# Mechanosensitive cation channel TMEM63A (TMEM63A), Homo sapiens (entries 1 to 208 of 417)

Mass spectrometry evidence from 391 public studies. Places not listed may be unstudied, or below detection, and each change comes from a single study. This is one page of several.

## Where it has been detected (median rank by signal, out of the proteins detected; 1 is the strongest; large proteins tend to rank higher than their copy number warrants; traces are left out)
* bone marrow mesenchymal progenitor cells	rank 150 of 3500 (1 study)
* Ewing sarcoma cells	rank 280 of 7300 (1 study)
* femoral artery	rank 200 of 3600 (1 study)
* MelJuso cells	rank 200 of 3400 (1 study)
* 3D bone model	rank 220 of 3300 (1 study)
* intermediate monocytes	rank 330 of 4100 (1 study)
* RCC4 cells	rank 420 of 6300 (1 study)
* HPAF-II cells	rank 380 of 4900 (1 study)
* colorectal adenoma	rank 540 of 5200 (2 studies, 180 to 910)
* HPNE cells	rank 560 of 4900 (1 study)
* gastric tumor tissue	rank 340 of 1500 (1 study)
* VCaP cells	rank 850 of 7100 (1 study)
* honeycomb cyst airway	rank 600 of 3500 (1 study)
* HFF-1 cells (Homo sapiens with Monkeypox virus)	rank 570 of 3000 (1 study)
* small airway	rank 540 of 2600 (1 study)
* differentiated neurons	rank 620 of 3200 (1 study)
* RD cells	rank 810 of 5100 (1 study)
* platelets	rank 670 of 3300 (6 studies, 570 to 810)
* PNT1A cells	rank 920 of 5300 (1 study)
* patient-derived tumoroids	rank 1000 of 6600 (1 study)
* circulating osteoprogenitor cells	rank 690 of 2900 (1 study)
* prostate cancer organoids	rank 1100 of 7100 (1 study)
* THP-1 cells (Homo sapiens with Semliki Forest virus)	rank 950 of 4900 (1 study)
* blood platelets	rank 690 of 2600 (4 studies, 660 to 740)
* soleus muscle	rank 1000 of 5800 (1 study)
* ECRF24 cells	rank 800 of 3300 (1 study)
* cerebral thrombus	rank 330 of 530 (1 study)
* monocytes (Homo sapiens with Zika virus)	rank 770 of 2800 (1 study)
* occipital artery	rank 940 of 4200 (1 study)
* Capan-2 cells	rank 1000 of 4900 (1 study)
* sperm	rank 1000 of 5000 (3 studies, 780 to 2700)
* dermis	rank 760 of 2500 (2 studies, 400 to 1100)
* lung airway cells	rank 590 of 1500 (1 study)
* epithelium overlying fibroblastic foci	rank 770 of 2500 (1 study)
* microglia	rank 1300 of 7200 (1 study)
* fibroblastic foci	rank 820 of 2700 (1 study)
* CFPAC-1 cells	rank 770 of 2300 (1 study)
* skin tumor	rank 1400 of 6500 (1 study)
* KM12SM cells	rank 1400 of 6700 (1 study)
* cultured cancer cells	rank 1600 of 8300 (1 study)
* alveoli	rank 660 of 1400 (1 study)
* hepatocyte spheroids	rank 1000 of 3100 (1 study)
* diffuse intrinsic pontine glioma cells	rank 1100 of 3300 (1 study)
* H441 cells	rank 1600 of 7600 (3 studies, 1600 to 1700)
* blood neutrophils	rank 1200 of 3900 (8 studies, middle half 910 to 1300)
* KM12C cells	rank 1600 of 6800 (1 study)
* bone marrow mesenchymal stromal cells	rank 1500 of 5800 (1 study)
* ABC-1 cells	rank 1200 of 3300 (1 study)
* Caco-2 cells	rank 1600 of 5800 (2 studies, 220 to 3000)
* HSMM-C3 cells	rank 1400 of 4100 (1 study)
* temporal cortex	rank 1600 of 5300 (1 study)
* kidney tubules	rank 1600 of 5000 (1 study)
* kidney	rank 1600 of 5200 (2 studies, 1500 to 1800)
* substantia nigra	rank 1600 of 5000 (2 studies, 840 to 2400)
* olfactory mucosa	rank 1300 of 3300 (1 study)
* pluripotent stem cell-derived neurons	rank 1500 of 4100 (1 study)
* Calu-3 cells	rank 2000 of 7400 (2 studies, 1700 to 2400)
* HT-29 cells	rank 2300 of 9100 (3 studies, 2100 to 3400)
* pelvis bone marrow	rank 1800 of 5500 (1 study)
* colon	rank 1600 of 4400 (3 studies, 350 to 4400)
* macrophages	rank 1500 of 3600 (2 studies, 920 to 2000)
* temporal artery	rank 1600 of 4200 (1 study)
* liver metastasis	rank 2100 of 7000 (1 study)
* blood	rank 1500 of 3400 (1 study)
* pelvis	rank 1900 of 5400 (1 study)
* Calu-3 cells (Homo sapiens with Severe acute respiratory syndrome coronavirus 2)	rank 2300 of 7400 (4 studies, 1600 to 3800)
* tonsil	rank 1900 of 5000 (1 study)
* neutrophils	rank 1500 of 3200 (3 studies, 1300 to 2100)
* colorectal tumor	rank 2100 of 6100 (3 studies, 1700 to 3700)
* bile duct	rank 1900 of 4600 (1 study)
* pancreatic tumor epithelium	rank 1600 of 3200 (1 study)
* hepatic stellate cells	rank 2200 of 6400 (1 study)
* skin organoid epidermis	rank 2300 of 7100 (1 study)
* hepatocytes	rank 1900 of 4600 (4 studies, 1200 to 2400)
* neuroepithelial stem cells	rank 1600 of 3200 (1 study)
* kidney cortex	rank 2200 of 6200 (1 study)
* OCI-AML3 cells	rank 2200 of 6000 (1 study)
* vertebra bone marrow	rank 2100 of 5400 (1 study)
* MFM223 and MDA-MB-231 cells	rank 2400 of 6900 (1 study)
* HFF-1 cells (Homo sapiens with Human betaherpesvirus 5)	rank 2100 of 5100 (1 study)
* sputum	rank 1500 of 2600 (1 study)
* hepatocyte-like cells	rank 1700 of 3300 (1 study)
* ileum	rank 1800 of 3500 (1 study)
* peripheral blood mononuclear cells	rank 2300 of 6300 (3 studies, 1900 to 3100)
* colon organoids	rank 2200 of 5400 (2 studies, 2100 to 2300)
* SW1463 cells	rank 2800 of 8600 (1 study)
* AMO-1 cells	rank 2200 of 5300 (1 study)
* iPSC-derived macrophages	rank 2100 of 4500 (4 studies, 980 to 2800)
* monocyte-derived macrophages	rank 2300 of 5700 (6 studies, 1600 to 3400)
* thrombus	rank 1500 of 2300 (1 study)
* exocrine pancreas parenchyma	rank 2400 of 5900 (1 study)
* colon goblet cells	rank 2500 of 6800 (1 study)
* proximal tubular epithelial cells	rank 2500 of 6400 (1 study)
* kidney tubulointerstitium	rank 2600 of 6800 (1 study)
* LS180 cells	rank 3300 of 11000 (1 study)
* lung tumor	rank 2500 of 6600 (3 studies, 1600 to 3100)
* pancreatic tumor	rank 2900 of 8200 (2 studies)
* SIG-M5 cells	rank 2400 of 5800 (1 study)
* dermal fibroblasts	rank 2500 of 5800 (5 studies, 960 to 3800)
* PL-21 cells	rank 2400 of 5700 (1 study)
* MM.1S cells	rank 2500 of 5900 (7 studies, 1400 to 3400)
* transplanted colon organoids	rank 2300 of 4700 (1 study)
* OE19 cells	rank 1900 of 3200 (1 study)
* thoracic aorta	rank 2700 of 6800 (1 study)
* Caco-2 cells (Homo sapiens with Severe acute respiratory syndrome coronavirus 2)	rank 2900 of 7400 (1 study)
* breast	rank 2800 of 7300 (1 study)
* skull	rank 2200 of 4200 (2 studies, 1600 to 2700)
* AGS cells	rank 2400 of 5300 (3 studies, 2400 to 3100)
* ovarian tumor	rank 2900 of 7300 (3 studies, 2800 to 4800)
* ME-1 cells	rank 2600 of 5800 (1 study)
* skin fibroblasts	rank 2900 of 7300 (2 studies, 2500 to 3300)
* nasal mucosa	rank 2200 of 4000 (1 study)
* trophectoderm-like cells	rank 3200 of 8600 (1 study)
* HFF-1 cells	rank 2900 of 7200 (2 studies, 1000 to 4800)
* liver spheroids	rank 2700 of 5900 (1 study)
* valve interstitial cells	rank 3000 of 7600 (1 study)
* JHOC-5 cells	rank 2900 of 6900 (2 studies, 2800 to 3000)
* Huh7 cells (Homo sapiens with SARS coronavirus)	rank 2800 of 6500 (1 study)
* SW480 cells	rank 3100 of 7700 (4 studies, 1900 to 5300)
* hESC-derived organoids	rank 3000 of 7200 (1 study)
* pancreatic stroma	rank 2600 of 5300 (1 study)
* vertebra	rank 2700 of 5700 (1 study)
* KM12L4a cells	rank 2700 of 5600 (1 study)
* BT-20 cells	rank 2800 of 6000 (2 studies, 2600 to 2900)
* exocrine pancreas	rank 2700 of 5800 (2 studies, 2300 to 3200)
* metastatic pancreatic ductal adenocarcinoma tumor	rank 3000 of 7000 (1 study)
* liver	rank 2600 of 5000 (10 studies, middle half 1900 to 3000)
* skin mast cells	rank 2000 of 2900 (1 study)
* MIA PaCa-2 cells	rank 3000 of 6700 (2 studies, 530 to 5600)
* CD4+ T cells	rank 3300 of 7700 (2 studies, 3200 to 3300)
* LS174T cells	rank 2900 of 6000 (1 study)
* lung adenocarcinoma cells	rank 3100 of 7100 (2 studies, 2700 to 3600)
* mammary xenograft tumor (Homo sapiens with Mus musculus)	rank 3400 of 8300 (1 study)
* bone marrow plasma cells	rank 2900 of 5900 (1 study)
* tumor-associated macrophages	rank 2600 of 4700 (2 studies, 1300 to 3800)
* RH36 cells	rank 2500 of 4300 (1 study)
* cultured adipocytes	rank 2900 of 6000 (1 study)
* AML cells	rank 3000 of 6300 (2 studies, 2700 to 3400)
* SW620 cells	rank 3100 of 6800 (1 study)
* PLB-985 cells	rank 2900 of 5900 (1 study)
* MM6 cells	rank 3000 of 5900 (1 study)
* lung	rank 3300 of 7300 (4 studies, 2900 to 3800)
* synovial fibroblasts	rank 3000 of 6000 (1 study)
* articular chondrocytes	rank 3300 of 7200 (1 study)
* MDA-MB-231 cells	rank 3200 of 6600 (9 studies, middle half 2300 to 4100)
* EGI-1 cells	rank 3000 of 5800 (1 study)
* MDA-MB-468 cells	rank 3200 of 6700 (3 studies, 2600 to 4100)
* primary hepatocytes	rank 2900 of 5400 (2 studies, 2700 to 3100)
* CaOV3 cells	rank 2800 of 5000 (1 study)
* esophagus	rank 3100 of 5900 (2 studies, 2200 to 4000)
* skin	rank 2900 of 5400 (1 study)
* carotid atherosclerotic plaque	rank 2700 of 4400 (1 study)
* OV231 cells	rank 3400 of 7200 (1 study)
* OPM-2 cells	rank 3600 of 8100 (1 study)
* white matter	rank 2400 of 3600 (1 study)
* THP-1 cells	rank 2900 of 5100 (5 studies, 710 to 3900)
* MCF-7 cells	rank 3500 of 7200 (9 studies, middle half 3200 to 5500)
* GP2d cells	rank 3200 of 6200 (1 study)
* nasal epithelium ALI culture (Homo sapiens with Severe acute respiratory syndrome coronavirus 2)	rank 2700 of 4300 (1 study)
* HLE-B3 cells	rank 2800 of 4600 (1 study)
* nasal epithelium ALI culture	rank 2700 of 4300 (1 study)
* CD4+CCR6+ T cells	rank 2900 of 5000 (1 study)
* T47D cells	rank 3300 of 6400 (2 studies, 3200 to 3500)
* 1BR3-hTERT cells	rank 3600 of 7400 (1 study)
* THP-1 macrophages	rank 3200 of 5500 (5 studies, 1700 to 4300)
* ML-2 cells	rank 3200 of 5800 (1 study)
* MCF7 and T47D cells	rank 3700 of 7400 (1 study)
* BT-474 cells	rank 3800 of 7700 (2 studies, 3600 to 3900)
* SK-BR-3 cells	rank 3300 of 5700 (2 studies, 2900 to 3600)
* melanoma	rank 3700 of 7400 (2 studies, 3100 to 4300)
* enteroids	rank 3400 of 6300 (1 study)
* ovarian carcinoma	rank 2900 of 4400 (1 study)
* T cells	rank 2700 of 4000 (1 study)
* placenta barrier model	rank 3700 of 7000 (1 study)
* iPSC-derived microglia	rank 3500 of 6500 (3 studies, 2000 to 4200)
* jejunal enteroids	rank 3600 of 6700 (1 study)
* germinal vesicle oocytes	rank 3400 of 6000 (1 study)
* Huh7 cells (Homo sapiens with Severe acute respiratory syndrome coronavirus 2)	rank 3800 of 7600 (1 study)
* PSN1 cells	rank 4200 of 8900 (1 study)
* naive T cells	rank 3300 of 5400 (1 study)
* Huh7 cells (Homo sapiens with MERS coronavirus)	rank 3700 of 6900 (1 study)
* HEK293 Flp-In cells	rank 4100 of 8400 (1 study)
* pancreatic islets	rank 3000 of 4700 (1 study)
* SK-MEL-2 cells	rank 3600 of 6600 (1 study)
* breast tumor	rank 3100 of 4900 (3 studies, 2100 to 3400)
* skull bone marrow	rank 3000 of 4300 (1 study)
* iPSC-derived astrocytes	rank 3700 of 6800 (2 studies, 3100 to 4300)
* bronchoalveolar lavage fluid	rank 3100 of 4600 (1 study)
* U251 cells	rank 3700 of 6600 (2 studies, 2700 to 4700)
* K562 cells	rank 3900 of 7300 (9 studies, middle half 3800 to 5000)
* retinal pigment epithelium	rank 3900 of 7100 (1 study)
* Huh7 cells	rank 4000 of 7600 (7 studies, 220 to 6200)
* astrocytes	rank 3500 of 5600 (1 study)
* EBC-1 cells	rank 4000 of 7100 (1 study)
* OE33 cells	rank 3500 of 5500 (1 study)
* HPAC cells	rank 3700 of 6100 (1 study)
* SNU-C5 cells (Homo sapiens with Escherichia coli)	rank 4500 of 9100 (1 study)
* organotypic epidermis	rank 3900 of 6700 (1 study)
* HepG2 cells	rank 4300 of 8200 (5 studies, 3600 to 5500)
* peripheral blood AML blasts	rank 3600 of 5500 (1 study)
* HL-60 cells	rank 3600 of 5700 (1 study)
* DAOY cells	rank 4000 of 7000 (1 study)
* PC-3 cells	rank 4100 of 7200 (4 studies, 200 to 6000)
* BT-549 cells	rank 4100 of 7000 (1 study)
* liver sinusoidal endothelial cells	rank 4000 of 6800 (1 study)
* SNU-C5 cells	rank 4300 of 8000 (1 study)
* glioblastoma	rank 4400 of 8300 (2 studies, 3100 to 5800)
* memory T cells	rank 3600 of 5500 (1 study)